# KRT33A (Keratin, type I cuticular Ha3-I), Homo sapiens [O76009]

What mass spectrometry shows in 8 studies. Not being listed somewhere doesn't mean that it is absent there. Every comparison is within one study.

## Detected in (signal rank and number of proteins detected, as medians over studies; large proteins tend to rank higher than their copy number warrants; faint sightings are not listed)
• hair shaft [no. 5 of 440 (3 studies, 2 to 6)]
• hair [no. 8 of 340 (2 studies, 5 to 11)]
• tonsil [no. 850 of 2200 (1 study)]
• melanoma [no. 2000 of 7300 (1 study)]

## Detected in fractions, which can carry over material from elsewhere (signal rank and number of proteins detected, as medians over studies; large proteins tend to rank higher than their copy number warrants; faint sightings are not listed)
• skin, soluble ECM extract [no. 160 of 700 (1 study)]